# Arabidopsis thaliana Translation initiation factor IF-1, chloroplastic (At4g11175)

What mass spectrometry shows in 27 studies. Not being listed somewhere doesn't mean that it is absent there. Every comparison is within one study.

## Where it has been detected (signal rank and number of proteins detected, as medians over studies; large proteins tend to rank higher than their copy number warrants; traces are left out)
  leaf  no. 1100 of 2300 (8 studies, middle half 1000 to 1300)
  seedling  no. 2200 of 4100 (8 studies, middle half 1800 to 2300)
  rosette  no. 2500 of 4000 (2 studies, 1400 to 3700)
  whole plant  no. 2800 of 4800 (4 studies, 1800 to 3200)
  shoot  no. 3200 of 6000 (3 studies, 1400 to 4000)

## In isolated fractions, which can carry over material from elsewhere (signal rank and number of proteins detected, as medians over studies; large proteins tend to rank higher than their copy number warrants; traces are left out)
  chloroplasts  no. 600 of 3700 (1 study)

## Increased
  combined high light and chilling stress (72 h) vs control conditions, in Col-0 — rosette leaves of Arabidopsis thaliana Col-0 plants — 1.5× (n=3)
  clpc1 mutant vs wild type — seedlings of Arabidopsis thaliana Col-0 — 1.7× (n=3)
  24 h white light vs 0 h (etiolated) — whole seedlings of Arabidopsis thaliana Col-0 grown 3 days in the dark — 2.9× (n=3)
  48 h white light vs 0 h (etiolated) — whole seedlings of Arabidopsis thaliana Col-0 grown 3 days in the dark — 3.7× (n=3)
  72 h white light vs 0 h (etiolated) — whole seedlings of Arabidopsis thaliana Col-0 grown 3 days in the dark — 4.6× (n=3)
  96 h white light vs 0 h (etiolated) — whole seedlings of Arabidopsis thaliana Col-0 grown 3 days in the dark — 5× (n=3)
  carbon starvation vs control with carbon — Arabidopsis thaliana Col-0 plants — 1.9× (n=4)
  carbon starvation vs control with carbon, in atg5 knockout — Arabidopsis thaliana plants — 3.2× (n=4)

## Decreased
  simultaneous copper and iron deficiency vs control — rosette leaves of hydroponically grown Arabidopsis thaliana Col-0 plants — 1.9× (n=4)
  lincomycin vs untreated, in Col-0 — 6-day-old Arabidopsis thaliana Col-0 seedlings — 2.5× (n=3)
  nitrogen starvation vs control with nitrogen, in atg5 knockout — Arabidopsis thaliana plants — 18× (n=4)
  carbon starvation vs control with carbon, in atg7 knockout — Arabidopsis thaliana plants — 4.2× (n=4)
  carbon starvation vs control with carbon, in atg8 nine-gene mutant — Arabidopsis thaliana plants — 3.2× (n=4)
  nitrogen starvation vs control with nitrogen, in atg8 nine-gene mutant — Arabidopsis thaliana plants — 8× (n=4)

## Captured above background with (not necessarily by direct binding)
  5PCP-InsP5 bead pull-down vs control beads — shoots of 3-week-old Arabidopsis thaliana seedlings — 4.1× (n=2)